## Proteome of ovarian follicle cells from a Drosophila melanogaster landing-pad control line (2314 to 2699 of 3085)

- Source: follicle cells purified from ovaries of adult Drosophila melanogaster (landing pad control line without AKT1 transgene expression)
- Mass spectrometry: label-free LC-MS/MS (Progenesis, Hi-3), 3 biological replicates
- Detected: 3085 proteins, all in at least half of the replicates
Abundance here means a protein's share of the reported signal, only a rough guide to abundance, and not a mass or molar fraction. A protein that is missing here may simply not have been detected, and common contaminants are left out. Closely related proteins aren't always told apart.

rank	gene_or_accession	protein_name	share (ppm)
2314	21358483	Methionyl-tRNA synthetase, isoform A	19
2315	24583291		19
2316	24585154	lethal (2) 37Cg, isoform A	19
2317	21357131	mediator complex subunit 17	19
2318	442625607	NTPase, isoform F	19
2319	157955	myospheroid protein	19
2320	17136470	shotgun	19
2321	442621979	CIN85 and CD2AP orthologue, isoform J	19
2322	19920648		19
2323	161077311	CG4266, isoform B	19
2324	17933552	lava lamp	19
2325	24667093		19
2326	346716416		19
2327	17648007	transcription factor IIEalpha	19
2328	17137542	E2F transcription factor 2	19
2329	17136412	protein tyrosine phosphatase 61F, isoform A	18
2330	17975583	serpin 55B	18
2331	24639915		18
2332	24642547	protein phosphatase 2B at 14D, isoform A	18
2333	24656550		18
2334	19921824		18
2335	24583799		18
2336	24645403	RNA-binding protein S1	18
2337	21356193		18
2338	442617954	CG2747, isoform F	18
2339	19920562	papi, isoform C	18
2340	21355881		18
2341	24663511	CG10960, isoform B	18
2342	281366085	Coiled-coil domain containing 56	18
2343	16768354		18
2344	19921938	CG1648, isoform A	18
2345	17737875	synapse protein 24	18
2346	21357215	CG4753, isoform B	18
2347	24654975	glutathione S transferase E3	18
2348	24666960	helix loop helix protein 106, isoform A	18
2349	78706856		18
2350	19921026		18
2351	28380956		18
2352	24584994		18
2353	17985989	lethal (2) 37Bb	18
2354	21358025		18
2355	24762424	DNA ligase I	18
2356	161077873	nucleoporin 153, isoform B	18
2357	442629671	zormin, isoform J	17
2358	24581626		17
2359	161078191	curled, isoform D	17
2360	18860069		17
2361	226693417		17
2362	17137596	Fas-associated factor	17
2363	28574998	cueball	17
2364	24638969	Retinoblastoma-family protein	17
2365	21356895		17
2366	21064855		17
2367	24581791		17
2368	255918263		17
2369	28574893	Zinc-finger protein at 72D, isoform B	17
2370	358030387		17
2371	442616752	RhoGAPp190, isoform F	17
2372	24582088	beta galactosidase, isoform A	17
2373	19921462	CG5110, isoform A	17
2374	19920622	CG3605, isoform A	17
2375	17136814	DEAD box protein 45A	17
2376	19922860		17
2377	201066195		17
2378	20130117		17
2379	24662330		17
2380	21357453		17
2381	24762324		17
2382	24583689		17
2383	24653714	boundary element-associated factor of 32kD, isoform B	17
2384	24657540		17
2385	194353390		17
2386	24643180		17
2387	78707210	CG33671, isoform A	17
2388	24640547	sniffer	17
2389	161078170		17
2390	24641052	CG1628, isoform B	17
2391	24584843		17
2392	7527326	microtubule associated-protein	17
2393	18859843		17
2394	17986117	Cyclophilin-like	17
2395	24647125		17
2396	24642019	CG14411, isoform A	17
2397	7673673	gamma-glutamylcysteine synthetase	17
2398	226371824		16
2399	20129659	nucleostemin 4	16
2400	189458943		16
2401	19922014		16
2402	24586587	maltase A2	16
2403	17944932		16
2404	442627348	fatty acid (long chain) transport protein, isoform D	16
2405	324096512		16
2406	21430820		16
2407	24642023		16
2408	21356117	CG5274, isoform A	16
2409	24643638	CG15445, isoform A	16
2410	442633287	misexpression suppressor of ras 6, isoform B	16
2411	18859719		16
2412	1778160	70 kDa S6 kinase	16
2413	221330002	Fis1, isoform C	16
2414	18859921		16
2415	442616692	CG4991, isoform D	16
2416	18543305	CG10802, isoform A	16
2417	386767160	Mob4, isoform B	16
2418	24652188	hebe, isoform B	16
2419	320543705	CG8026, isoform D	16
2420	19921810		16
2421	21483470		16
2422	221329705	rugose, isoform D	16
2423	24647757	osa, isoform B	16
2424	18858145	CG4165, isoform A	16
2425	21357821	marionette	16
2426	24656161	MEP-1, isoform A	16
2427	45550569	CG8005, isoform A	16
2428	24644345	MTA1-like, isoform A	16
2429	17861590		16
2430	18543199		16
2431	21357535		16
2432	320542098	Ranbp16, isoform F	16
2433	17136758	transcription factor IIB, isoform A	16
2434	442614829	Edem1, isoform E	15
2435	221330370	CG4975, isoform C	15
2436	21356061		15
2437	442620260	supernumerary limbs, isoform B	15
2438	20130399	mrityu, isoform B	15
2439	21357575	CTP:phosphocholine cytidylyltransferase 1, isoform A	15
2440	157802	laminin B1 subunit precursor	15
2441	17738105		15
2442	15292451		15
2443	161076551		15
2444	281362019		15
2445	24651373	mitochondrial ribosomal protein S18C	15
2446	40215537		15
2447	17137178	defective in the avoidance of repellents	15
2448	17737791	transcription factor IIFalpha	15
2449	19920972		15
2450	24649524	CG5991, isoform A	15
2451	221468312	egalitarian	15
2452	28574621	neurocalcin, isoform A	15
2453	18446873		15
2454	19922260		15
2455	18921117	CG3835, isoform A	15
2456	24642289	Platelet-activating factor acetylhydrolase alpha, isoform A	15
2457	19920426	CG17598, isoform A	15
2458	24586086	klaroid, isoform D	15
2459	28571493	CG11739, isoform C	15
2460	45549300	Myb-interacting protein 130	15
2461	13591766	Brahma-associated protein 111kD	15
2462	19920938		15
2463	24643965	CG9853, isoform A	15
2464	22024280		15
2465	17136286	lace	15
2466	162951769		15
2467	24649101	Glutamate-cysteine ligase modifier subunit, isoform A	15
2468	24658466	spook	14
2469	158501	c-src tyrosine kinase	14
2470	21358191		14
2471	21357431	peroxin 3, isoform A	14
2472	4063493		14
2473	28571157		14
2474	19921428		14
2475	17933682	small bristles	14
2476	20129629		14
2477	28574254	CG2469, isoform B	14
2478	523704599		14
2479	24647837	CG7215, isoform A	14
2480	221329820	alpha mannosidase I, isoform I	14
2481	17737503	ubisnap	14
2482	24649478	CG5902, isoform A	14
2483	19920494		14
2484	17946230		14
2485	17647857	replication factor C subunit 4	14
2486	21356019	CG9776, isoform A	14
2487	1695706		14
2488	386769312	connector of kinase to AP-1, isoform E	14
2489	19922446	Ecto-5'-nucleotidase 2, isoform A	14
2490	18860521		14
2491	21357261	bmcp, isoform B	14
2492	45550534	CG11526, isoform B	14
2493	21356093		14
2494	221330583	kismet, isoform C	14
2495	24651597		14
2496	21358243		14
2497	19922590		14
2498	45550523	methyltransferase-like, isoform B	14
2499	19920370	CG14232, isoform A	14
2500	28573433	Ranbp11	14
2501	442619721	couch potato, isoform S	14
2502	28558744	CG32016, isoform B	14
2503	45551508		14
2504	17137352	crooked legs, isoform A	14
2505	24656362		14
2506	19921760		14
2507	17933598	G protein beta-subunit 13F, isoform A	14
2508	24639281		14
2509	442616948	carnation, isoform C	14
2510	24641032	protein phosphatase 4 regulatory subunit 2-related protein, isoform A	14
2511	20129927	mitochondrial ribosomal protein L18	14
2512	28571820	mob as tumor suppressor, isoform A	14
2513	20129057	Rab35, isoform A	13
2514	24644712		13
2515	21356309		13
2516	24652818		13
2517	19920940		13
2518	21356023	MICAL-like	13
2519	18857989		13
2520	85726382		13
2521	24648424	alternative testis transcripts open reading frame A, isoform A	13
2522	17647687	mitochondrial ribosomal protein S26	13
2523	20129839	CG12128, isoform A	13
2524	116008198	no circadian temperature entrainment, isoform A	13
2525	189182192		13
2526	24638754	plexin A, isoform A	13
2527	442626041	CG34126, isoform E	13
2528	281359832	ruby, isoform B	13
2529	162944864		13
2530	221330989	upstream of N-ras, isoform B	13
2531	281360493	drongo, isoform F	13
2532	19922904	CG4612, isoform A	13
2533	20129813	alicorn	13
2534	24639391	CG2658, isoform A	13
2535	17137480	RhoGEF2, isoform D	13
2536	161077042		13
2537	24583443	lysosomal alpha-mannosidase, isoform B	13
2538	17647519	heat shock protein 26	13
2539	24640727	Bx42, isoform A	13
2540	17864214	glycerol kinase, isoform A	13
2541	162951729		13
2542	25012216		13
2543	17136560	tudor	13
2544	20129889	pds5, isoform A	13
2545	24586270	dilute class unconventional myosin, isoform C	13
2546	20128857	CG11418, isoform A	13
2547	24647295	Synapse-associated protein 47kD, isoform A	13
2548	45550174		13
2549	21355689	rumi, isoform A	13
2550	28571870	absent, small, or homeotic discs 2, isoform C	13
2551	21358197		13
2552	24667411	DNA polymerase alpha 60kD	13
2553	108384774		13
2554	162951747		13
2555	24647017	shal interactor of Di-Leucine motif	13
2556	24658653	viriato	13
2557	17647939	survival motor neuron, isoform A	13
2558	24580799	transport and golgi organization 14, isoform A	12
2559	24640264		12
2560	28573789	dystroglycan, isoform D	12
2561	18859899	CG6769, isoform A	12
2562	442616360	Flotillin-2, isoform J	12
2563	20129899	endonuclease G	12
2564	21358031	CG11306, isoform A	12
2565	21357337	CG2100, isoform A	12
2566	24668018	CG7324, isoform A	12
2567	17137538	MAP kinase kinase 4, isoform A	12
2568	24655915	CG9018, isoform A	12
2569	158315	U1 70K small nuclear ribonucleoprotein, (first expressed exon)	12
2570	28574391	CG7927, isoform A	12
2571	24639632	twenty-four, isoform B	12
2572	442624476	jitterbug, isoform N	12
2573	24662483	beta-Amyloid precursor protein binding protein 1, isoform A	12
2574	24652068	CG1968, isoform A	12
2575	24653946	Rap1 interacting factor 1 homolog	12
2576	17737499	lethal (2) essential for life, isoform A	12
2577	24585866		12
2578	24654885	CG13901, isoform A	12
2579	17738075	cdc2c, isoform B	12
2580	42415453		12
2581	17862750		12
2582	20151617		12
2583	45549088	stromalin	12
2584	21430828		12
2585	45551883	MBD-R2, isoform B	12
2586	24650054	target of brain insulin	12
2587	221330890	Pmi, isoform D	12
2588	24583318		12
2589	20129465		12
2590	20130123	glutathione S transferase E11	12
2591	19922888	CG4065, isoform A	12
2592	85857668		12
2593	313569892		11
2594	1098965		11
2595	386769666	CG3793, isoform B	11
2596	281364169	CG3209, isoform C	11
2597	11870012	xnp/atr-x DNA helicase	11
2598	21355951		11
2599	358030415		11
2600	116806816		11
2601	21357869		11
2602	17352459	death caspase-1	11
2603	45550800	CG10217, isoform A	11
2604	45552619	cleavage and polyadenylation specificity factor 160, isoform A	11
2605	24583119	TBP-associated factor 11	11
2606	386769023	CG34394, isoform E	11
2607	24644404	jagunal, isoform A	11
2608	19921202	CG5776, isoform A	11
2609	320543913	CG6701, isoform B	11
2610	281360228	lethal (2) 01289, isoform F	11
2611	28571416	innexin 7, isoform A	11
2612	17944590		11
2613	20128953	mitochondrial assembly regulatory factor, isoform A	11
2614	261278391		11
2615	18859907		11
2616	221458451	liquid facets-Related, isoform D	11
2617	18858055		11
2618	18857981		11
2619	19920978	core 1 galactosyltransferase A, isoform B	11
2620	21355395	CG9839, isoform A	11
2621	27819904	LD45244p, partial	11
2622	183013676	CG11699-RA protein	11
2623	442619377	gilgamesh, isoform L	11
2624	281361481	Unc-115a, isoform B	11
2625	24658086	quaking related 58E-1	11
2626	18543259		11
2627	442622478	Adh transcription factor 1, isoform E	11
2628	21356917	Crk, isoform A	11
2629	24663275	CG32103, isoform B	11
2630	386765154	mustard, isoform V	11
2631	442625174	neural lazarillo, isoform B	11
2632	24651974		11
2633	60677753		11
2634	19920452	mushroom body miniature	11
2635	78706572	waclaw	11
2636	17986013	mitochondrial ribosomal protein L14, isoform A	11
2637	159884209		11
2638	896261	NADH dehydrogenase 4	11
2639	21358301		11
2640	17933642	nitrilase and fragile histidine triad fusion protein	11
2641	24638679	gawky, isoform A	11
2642	20130083		11
2643	442628406	traffic jam, isoform C	10
2644	19921090	RluA-2, isoform A	10
2645	78706564	CG33713, isoform B	10
2646	21357069		10
2647	532164761		10
2648	24762671		10
2649	40215478		10
2650	21357907	heavy metal tolerance factor 1	10
2651	24641266		10
2652	24653894	Flotillin-1, isoform B	10
2653	24645487		10
2654	161077530	vitelline membrane-like	10
2655	16768330		10
2656	24639402	female sterile (1) Yb	10
2657	45553113	CG9425, isoform B	10
2658	17981723	Protein-L-isoaspartate (D-aspartate) O-methyltransferase, isoform A	10
2659	217344	DNA polymerase alpha	10
2660	19923028		10
2661	17647423	flap endonuclease 1	10
2662	20130339	MAN1, isoform B	10
2663	18447648		10
2664	17737349	vacuolar peduncle, isoform B	10
2665	85725124		10
2666	21358347		10
2667	24647013		10
2668	442619429	Pak3, isoform D	10
2669	27819958	LD23810p, partial	9.9
2670	17945611		9.9
2671	45552991	lariat debranching enzyme	9.9
2672	442628180	bicaudal D, isoform D	9.9
2673	24647066		9.9
2674	125660308		9.8
2675	19920606		9.8
2676	24646857	CG8066, isoform A	9.7
2677	20129605		9.7
2678	201065963		9.7
2679	255069821		9.6
2680	20129129		9.6
2681	21358143	alpha mannosidase Ib	9.6
2682	21356237	veli, isoform A	9.6
2683	221330162	menage a trois, isoform A	9.6
2684	24586583	cytochrome P450-4e2	9.6
2685	24662717	alpha-L-fucosidase	9.6
2686	19921092		9.5
2687	158191	pumilio protein	9.5
2688	24667063	precursor RNA processing 3, isoform A	9.5
2689	21356125	mitochondrial transcription factor B2	9.5
2690	45550828	nicotinamide mononucleotide adenylyltransferase, isoform A	9.5
2691	24647605	germinal centre kinase III	9.4
2692	17946611		9.4
2693	218506051		9.4
2694	281363395	inverse regulator a, isoform D	9.4
2695	24647789	CG18012, isoform A	9.4
2696	24643345		9.4
2697	19921846		9.4
2698	21357541	Pop2, isoform A	9.3
2699	10334683	histone mRNA stem-loop binding protein	9.3